== GLB1 (Beta-galactosidase), Oryctolagus cuniculus [G1SPR5] ==

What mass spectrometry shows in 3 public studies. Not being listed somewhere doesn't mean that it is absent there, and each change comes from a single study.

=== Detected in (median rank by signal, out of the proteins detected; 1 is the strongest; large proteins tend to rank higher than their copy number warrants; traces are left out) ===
- seminal plasma | rank 68 of 460 (1 study)
- liver | rank 410 of 1100 (1 study)
- liver (Oryctolagus cuniculus with Rabbit haemorrhagic disease virus) | rank 560 of 1200 (1 study)
- heart left ventricle | rank 2800 of 4300 (1 study)